Root proteome of susceptible peanut cultivar P562 infected with Calonectria ilicicola (1 to 232 of 3714)

Root segments were collected from seedlings of the peanut (Arachis hypogaea) cultivar P562, which is highly susceptible to Cylindrocladium black rot, 9 days after the roots were inoculated with conidia of the causal fungus Calonectria ilicicola (anamorph Cylindrocladium parasiticum). This soil-borne pathogen causes dark necrotic rot of peanut roots. Proteins were extracted from the whole root segments and measured by label-free mass spectrometry.

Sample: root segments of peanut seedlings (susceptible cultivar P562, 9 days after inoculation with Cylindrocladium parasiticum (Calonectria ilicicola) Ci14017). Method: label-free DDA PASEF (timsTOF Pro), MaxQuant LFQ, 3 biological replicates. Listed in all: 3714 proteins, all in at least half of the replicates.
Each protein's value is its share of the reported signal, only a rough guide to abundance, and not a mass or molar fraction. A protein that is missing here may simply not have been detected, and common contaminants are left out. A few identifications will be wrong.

RYR30826.1 (pathogenesis-related protein 2-like)  26000 ppm
RYR53907.1 (5-methyltetrahydropteroyltriglutamate--homocysteine methyltransferase 1)  18000 ppm
RYR12912.1 (ABA-responsive protein ABR17-like)  15000 ppm
RYQ93664.1 (ATP synthase subunit beta, mitochondrial)  15000 ppm
RYR11325.1 (sucrose synthase)  14000 ppm
RYR30683.1 (pathogenesis-related protein 2-like)  13000 ppm
RYQ94092.1 (glyceraldehyde-3-phosphate dehydrogenase GAPC2, cytosolic)  10000 ppm
RYR41711.1 (vacuolar protein sorting-associated protein 45 homolog)  7500 ppm
RYQ82878.1 (glutathione S-transferase F9-like)  7100 ppm
RYR60169.1 (probable aldo-keto reductase 2)  6500 ppm
RYR21101.1 (malate dehydrogenase, mitochondrial)  6200 ppm
RYR29215.1 (expansin-like B1)  6200 ppm
RYR56837.1 (formate dehydrogenase, mitochondrial isoform X1)  5500 ppm
RYQ84857.1 (actin-7)  5300 ppm
RYR10841.1 (isoflavone reductase-like protein)  5300 ppm
RYR50621.1 (epidermis-specific secreted glycoprotein EP1-like)  4900 ppm
RYR20134.1 (sucrose synthase-like)  4500 ppm
RYQ81507.1 (patatin-like protein 2 isoform X1)  4400 ppm
RYR03710.1 (enolase 2-like)  4300 ppm
RYR42593.1 (fructokinase-2)  4100 ppm
RYR36538.1 (elongation factor 1-alpha-like)  4100 ppm
RYQ87788.1 (elongation factor 2 isoform X2)  4100 ppm
RYR48778.1 (catalase isozyme 1-like)  4100 ppm
RYQ99548.1 (isocitrate dehydrogenase)  4000 ppm
RYQ95444.1 (phosphoglycerate kinase, cytosolic)  4000 ppm
RYR51500.1 (basic 7S globulin-like)  4000 ppm
RYR39846.1 (linoleate 9S-lipoxygenase-like)  3900 ppm
RYR79024.1 (endochitinase-like)  3800 ppm
RYR76439.1 (pathogenesis-related protein 2-like)  3800 ppm
RYR76554.1 (dihydrolipoyl dehydrogenase, mitochondrial)  3800 ppm
RYR60340.1 (6-phosphogluconate dehydrogenase, decarboxylating 3)  3700 ppm
RYR36489.1 (alpha-methyl-mannoside-specific lectin-like)  3700 ppm
RYQ95203.1 (MLP-like protein 34)  3700 ppm
RYR23570.1 (adenosylhomocysteinase-like)  3700 ppm
RYR02229.1 (probable linoleate 9S-lipoxygenase 5)  3600 ppm
RYR23252.1 (4-hydroxy-3-methylbut-2-en-1-yl diphosphate synthase (ferredoxin), chloroplastic-like)  3600 ppm
RYR41347.1 (catalase-like)  3600 ppm
RYR79859.1 (stilbene synthase 3-like)  3500 ppm
RYR71215.1 (adenosine kinase 2)  3400 ppm
RYR64941.1 (polyphenol oxidase, chloroplastic-like)  3400 ppm
RYR47779.1 (protein disulfide-isomerase-like)  3400 ppm
RYR12401.1 (reticuline oxidase-like protein)  3400 ppm
RYR71254.1 (thaumatin-like protein 1b)  3300 ppm
RYR42004.1 (14-3-3-like protein)  3200 ppm
RYR38408.1 (basic 7S globulin-like)  3200 ppm
RYR07039.1 (miraculin-like)  3200 ppm
RYR10840.1 (isoflavone reductase-like)  3100 ppm
RYQ82423.1 (polyphenol oxidase, chloroplastic-like)  2900 ppm
RYR06178.1 (3-oxo-Delta(4,5)-steroid 5-beta-reductase-like)  2900 ppm
RYR45174.1 (NAD(P)H-dependent 6-deoxychalcone synthase-like)  2900 ppm
RYR62245.1 (probable glutathione S-transferase)  2900 ppm
RYR79357.1 (miraculin-like)  2900 ppm
RYR71329.1 (monodehydroascorbate reductase)  2800 ppm
RYQ86802.1 (pyrophosphate--fructose 6-phosphate 1-phosphotransferase subunit alpha)  2800 ppm
RYR23209.1 (L-ascorbate peroxidase, cytosolic)  2800 ppm
RYR43193.1 (aconitate hydratase, cytoplasmic-like)  2700 ppm
RYR61436.1 (2,3-bisphosphoglycerate-independent phosphoglycerate mutase isoform X1)  2700 ppm
RYR63903.1 (V-type proton ATPase catalytic subunit A)  2700 ppm
RYR00725.1 (heat shock cognate protein 80)  2600 ppm
RYQ79462.1 (ABA-responsive protein ABR17-like)  2500 ppm
RYQ92777.1 (agglutinin-2-like)  2500 ppm
RYR79062.1 (glucose-6-phosphate 1-dehydrogenase, cytoplasmic isoform)  2400 ppm
RYR39851.1 (linoleate 9S-lipoxygenase 1-like)  2400 ppm
RYR04520.1 (glutamate dehydrogenase 1)  2300 ppm
RYR35378.1 (glyceraldehyde-3-phosphate dehydrogenase GAPC2, cytosolic-like)  2300 ppm
RYR78593.1 (peroxidase 51-like)  2300 ppm
RYQ98116.1 (triosephosphate isomerase, cytosolic)  2300 ppm
RYR37976.1 (glutathione reductase, cytosolic-like)  2300 ppm
RYR41940.1 (acetyl-CoA carboxylase 1-like)  2300 ppm
RYR30831.1 (pathogenesis-related protein STH-2-like)  2200 ppm
RYR36839.1 (chalcone--flavonone isomerase 1B-1-like)  2200 ppm
RYR01733.1 (sucrose synthase 2)  2200 ppm
RYR49855.1 (probable mitochondrial-processing peptidase subunit beta, mitochondrial)  2200 ppm
RYR36128.1 (pyruvate decarboxylase 1)  2200 ppm
RYR11711.1 (protein transport protein SEC23)  2100 ppm
RYR55732.1 (low-temperature-induced cysteine proteinase-like)  2100 ppm
RYR59951.1 (transaldolase)  2100 ppm
RYR03783.1 (fructose-bisphosphate aldolase, cytoplasmic isozyme-like)  2100 ppm
RYR22373.1 (glucan endo-1,3-beta-glucosidase-like)  2100 ppm
RYR52554.1 (superoxide dismutase)  2100 ppm
RYR30150.1 (cytokinin dehydrogenase 2-like)  2100 ppm
RYR64364.1 (polygalacturonase inhibitor 2-like)  2100 ppm
RYR30756.1 (ATP-citrate synthase beta chain protein 1)  2000 ppm
RYQ91788.1 (malate dehydrogenase)  2000 ppm
RYR77481.1 (1-deoxy-D-xylulose 5-phosphate reductoisomerase, chloroplastic-like)  2000 ppm
RYR59209.1 (pectinesterase-like)  2000 ppm
RYR76838.1 (leucine aminopeptidase 1-like)  2000 ppm
RYR05179.1 (2-methylene-furan-3-one reductase-like)  2000 ppm
RYR49674.1 (clavaminate synthase-like protein At3g21360)  2000 ppm
RYR49532.1 (citrate synthase, mitochondrial)  2000 ppm
RYR03286.1 (glutathione S-transferase L3-like)  1900 ppm
RYR25481.1 (glutathione S-transferase L3-like)  1900 ppm
RYQ87809.1 (nucleoside diphosphate kinase 1)  1900 ppm
RYR04466.1 (beta-glucosidase BoGH3B-like)  1900 ppm
RYR50769.1 (LOW QUALITY PROTEIN: phospholipase D alpha 1-like)  1900 ppm
RYR53454.1 (cell division cycle protein 48 homolog)  1800 ppm
RYR58391.1 (alpha-1,4-glucan-protein synthase)  1800 ppm
RYQ96546.1 (epidermis-specific secreted glycoprotein EP1-like)  1800 ppm
RYR71146.1 (pectinesterase 2-like)  1800 ppm
RYR18110.1 (aldehyde dehydrogenase family 2 member B7, mitochondrial)  1800 ppm
RYR67066.1 (luminal-binding protein-like)  1800 ppm
RYR71109.1 (transketolase, chloroplastic-like)  1800 ppm
RYR57979.1 (latex serine proteinase inhibitor-like)  1800 ppm
RYR46100.1 (clathrin heavy chain 2 isoform X2)  1800 ppm
RYR26543.1 (aldo-keto reductase family 4 member C9-like)  1700 ppm
RYR71250.1 (protein fluG)  1700 ppm
RYR18657.1 (polyphenol oxidase A1, chloroplastic-like)  1700 ppm
RYR06197.1 (low-temperature-induced cysteine proteinase-like)  1700 ppm
RYR01910.1 (S-adenosylmethionine synthase 1)  1700 ppm
RYR07999.1 (glutamine synthetase nodule isozyme)  1700 ppm
RYR22868.1 (non-symbiotic hemoglobin 1)  1700 ppm
RYR22397.1 (myosin-11)  1600 ppm
RYR23050.1 (elongation factor 1-beta-like)  1600 ppm
RYR69636.1 (glucan endo-1,3-beta-glucosidase-like)  1600 ppm
RYR18048.1 (pyruvate dehydrogenase E1 component subunit alpha, mitochondrial-like)  1600 ppm
RYR56637.1 (phosphoglucomutase, cytoplasmic)  1600 ppm
RYR69658.1 (gamma aminobutyrate transaminase 1, mitochondrial)  1600 ppm
RYR16927.1 (serine hydroxymethyltransferase 4)  1600 ppm
RYR38961.1 (cysteine synthase)  1600 ppm
RYR47065.1 (fructose-bisphosphate aldolase, cytoplasmic isozyme)  1600 ppm
RYR16640.1 (isopentenyl-diphosphate Delta-isomerase I)  1600 ppm
RYQ84702.1 (superoxide dismutase)  1500 ppm
RYR39862.1 (dihydrolipoyllysine-residue acetyltransferase component 2 of pyruvate dehydrogenase complex,mitochondrial-like isoform X1)  1500 ppm
RYR58212.1 (enolase)  1500 ppm
RYR60085.1 (probable mediator of RNA polymerase II transcription subunit 37c)  1500 ppm
RYQ81154.1 (aconitate hydratase 1)  1500 ppm
RYQ82665.1 (nitronate monooxygenase)  1500 ppm
RYQ81594.1 (probable mannitol dehydrogenase)  1500 ppm
RYR64639.1 (guanosine nucleotide diphosphate dissociation inhibitor 1)  1500 ppm
RYQ85592.1 (enolase 1, chloroplastic isoform X1)  1500 ppm
RYR71301.1 (pyruvate kinase 1, cytosolic)  1500 ppm
RYQ87579.1 (elongation factor 1-delta-like)  1500 ppm
RYR00825.1 (phenylalanine ammonia-lyase class 3-like)  1500 ppm
RYR08889.1 (protein SRG1-like)  1400 ppm
RYQ82079.1 (NADH-cytochrome b5 reductase-like protein)  1400 ppm
RYR12908.1 (class-10 pathogenesis-related protein 1-like)  1400 ppm
RYR24321.1 (alanine aminotransferase 2-like)  1400 ppm
RYQ90779.1 (deacetoxyvindoline 4-hydroxylase-like)  1400 ppm
RYR60114.1 (2-oxoglutarate dehydrogenase, mitochondrial-like)  1400 ppm
RYR03641.1 (triosephosphate isomerase, chloroplastic)  1400 ppm
RYR47314.1 (aminopeptidase M1)  1400 ppm
RYR39559.1 (pyruvate dehydrogenase E1 component subunit beta-1, mitochondrial)  1400 ppm
RYR46692.1 (ubiquitin-activating enzyme E1 1-like)  1400 ppm
RYR62963.1 (6-phosphogluconate dehydrogenase, decarboxylating 2, chloroplastic)  1300 ppm
RYR65807.1 (NAD(P)H dehydrogenase (quinone) FQR1)  1300 ppm
RYQ98583.1 (lectin alpha chain-like)  1300 ppm
RYR28105.1 (proteasome subunit alpha type-6)  1300 ppm
RYR59965.1 (14-3-3-like protein A)  1300 ppm
RYR71213.1 (phenylalanine ammonia-lyase)  1300 ppm
RYR47489.1 (glucose-6-phosphate isomerase 1, chloroplastic)  1300 ppm
RYR34173.1 (caffeic acid 3-O-methyltransferase)  1300 ppm
RYR71144.1 (pectinesterase 2-like)  1300 ppm
RYR67442.1 (thiol protease aleurain-like)  1300 ppm
RYR06943.1 (kunitz-type trypsin inhibitor-like 2 protein)  1300 ppm
RYR17379.1 (polygalacturonase inhibitor 2-like)  1300 ppm
RYR35759.1 (probable cinnamyl alcohol dehydrogenase 1)  1300 ppm
RYR60668.1 (outer plastidial membrane protein porin-like)  1300 ppm
RYQ82432.1 (polyphenol oxidase, chloroplastic-like)  1300 ppm
RYR51554.1 (elongation factor Tu, mitochondrial)  1300 ppm
RYR47771.1 (probable L-ascorbate peroxidase 6, chloroplastic)  1300 ppm
RYR43508.1 (14-3-3-like protein D isoform X1)  1300 ppm
RYQ79283.1 (chalcone synthase-like)  1300 ppm
RYR57467.1 (peroxiredoxin-2B-like)  1300 ppm
RYR65308.1 (UTP--glucose-1-phosphate uridylyltransferase)  1200 ppm
RYQ81558.1 (phosphoenolpyruvate carboxykinase)  1200 ppm
RYR65360.1 (LOW QUALITY PROTEIN: NADH dehydrogenase [ubiquinone] iron-sulfur protein 1, mitochondrial[Arachis duranensis](predicted))  1200 ppm
RYR73924.1 (uricase-2 isozyme 2-like)  1200 ppm
RYR18529.1 (isoflavone 4-O-methyltransferase-like)  1200 ppm
RYR77364.1 (betaine aldehyde dehydrogenase 1, chloroplastic)  1200 ppm
RYR22479.1 (peptidyl-prolyl cis-trans isomerase-like)  1200 ppm
RYR50736.1 (heat shock 70 kDa protein 14-like)  1200 ppm
RYR45173.1 (NAD(P)H-dependent 6-deoxychalcone synthase-like)  1200 ppm
RYR44665.1 (elongation factor 1-gamma-like)  1200 ppm
RYR57548.1 (NADP-dependent malic enzyme)  1200 ppm
RYR12030.1 (fumarylacetoacetase)  1200 ppm
RYR24411.1 (hydroquinone glucosyltransferase-like)  1200 ppm
RYR32784.1 (LOW QUALITY PROTEIN: probable endo-1,3(4)-beta-glucanase ARB_01444)  1200 ppm
RYR31000.1 (LOW QUALITY PROTEIN: pyruvate, phosphate dikinase, chloroplastic-like)  1200 ppm
RYR60836.1 (UDP-glycosyltransferase 74G1-like)  1200 ppm
RYR62734.1 (plasma membrane ATPase 4)  1200 ppm
RYR09923.1 (ubiquitin-40S ribosomal protein S27a-like)  1100 ppm
RYR57884.1 (2-hydroxyacyl-CoA lyase)  1100 ppm
RYR69198.1 (protein STRICTOSIDINE SYNTHASE-LIKE 3)  1100 ppm
RYR77159.1 (cytokinin dehydrogenase 2-like)  1100 ppm
RYR17646.1 (glutelin type-A 2-like)  1100 ppm
RYR08221.1 (2-methylene-furan-3-one reductase-like)  1100 ppm
RYR48452.1 (isoflavone reductase-like protein)  1100 ppm
RYR25101.1 (succinyl-CoA ligase)  1100 ppm
RYR07817.1 (guanine nucleotide-binding protein subunit beta-like protein)  1100 ppm
RYQ84666.1 (probable chalcone--flavonone isomerase 3)  1100 ppm
RYR75511.1 (probable aldehyde dehydrogenase)  1100 ppm
RYR10130.1 (2-hydroxyisoflavanone dehydratase-like)  1100 ppm
RYR33438.1 (proteasome subunit beta type-6)  1100 ppm
RYR66899.1 (xylose isomerase-like)  1000 ppm
RYR18907.1 (probable ATP synthase 24 kDa subunit, mitochondrial)  1000 ppm
RYR36548.1 (ATP synthase subunit d, mitochondrial)  1000 ppm
RYQ92215.1 (chaperonin CPN60-2, mitochondrial)  1000 ppm
RYR70261.1 (UDP-glucuronic acid decarboxylase 5-like)  1000 ppm
RYR19149.1 (calnexin homolog)  1000 ppm
RYR71729.1 (glutathione S-transferase APIC-like isoform X1)  1000 ppm
RYR39804.1 (subtilisin-like protease SBT1.4)  1000 ppm
RYR10894.1 (succinate dehydrogenase [ubiquinone] flavoprotein subunit, mitochondrial)  1000 ppm
RYR31052.1 (endo-1,3)  1000 ppm
RYR33208.1 (glucose-6-phosphate isomerase, cytosolic)  1000 ppm
RYQ95787.1 (ATP synthase subunit O, mitochondrial)  1000 ppm
RYR33166.1 (mitochondrial outer membrane protein porin of 34 kDa-like)  1000 ppm
RYR39958.1 (auxin-binding protein ABP20-like)  1000 ppm
RYR55120.1 (cytochrome b-c1 complex subunit 7-2-like)  1000 ppm
RYR68721.1 (26S proteasome non-ATPase regulatory subunit 2 homolog A)  1000 ppm
RYR18716.1 (methylmalonate-semialdehyde dehydrogenase [acylating], mitochondrial)  980 ppm
RYR32434.1 (NADPH:quinone oxidoreductase-like)  970 ppm
RYQ93386.1 (probable serine protease EDA2)  970 ppm
RYR57963.1 (miraculin-like)  970 ppm
RYR43504.1 (ketol-acid reductoisomerase, chloroplastic)  970 ppm
RYR76267.1 (primary amine oxidase-like)  970 ppm
RYR63081.1 (peroxidase A2-like)  970 ppm
RYR32211.1 (isoliquiritigenin 2-O-methyltransferase-like)  970 ppm
RYQ88074.1 (2-alkenal reductase (NADP(+)-dependent)-like)  970 ppm
RYR40947.1 (40S ribosomal protein S12-like)  960 ppm
RYR78869.1 (probable methylenetetrahydrofolate reductase)  960 ppm
RYR75325.1 (2-alkenal reductase (NADP(+)-dependent)-like)  960 ppm
RYR63591.1 (stromal 70 kDa heat shock-related protein, chloroplastic isoform X1)  950 ppm
RYR75546.1 (malate dehydrogenase, chloroplastic)  950 ppm
RYR18528.1 (2-hydroxyisoflavanone synthase-like)  950 ppm
RYQ93485.1 (proteasome subunit alpha type-5)  940 ppm
RYR49862.1 (annexin D1-like)  930 ppm
RYR37434.1 (2-hydroxyisoflavanone dehydratase-like)  930 ppm
RYR59371.1 (ATP-citrate synthase alpha chain protein 1)  910 ppm
RYR01442.1 (glucan endo-1,3-beta-glucosidase-like)  910 ppm
RYR20470.1 (serine carboxypeptidase-like 13)  910 ppm
RYR70423.1 (ruBisCO large subunit-binding protein subunit alpha)  910 ppm
RYR43976.1 (ADP,ATP carrier protein 1, mitochondrial-like)  910 ppm

Defence proteins are prominent near the top, including several pathogenesis-related protein 2-like entries (beta-1,3-glucanases), the PR-10 type ABA-responsive protein ABR17-like, an endochitinase and a thaumatin-like protein. Enzymes of isoflavonoid and stilbene synthesis, such as isoflavone reductase-like proteins, stilbene synthase 3-like and a 6-deoxychalcone synthase-like protein, also rank highly, alongside core glycolytic and mitochondrial enzymes. Only peanut proteins are ranked, so fungal proteins in the infected roots are not represented.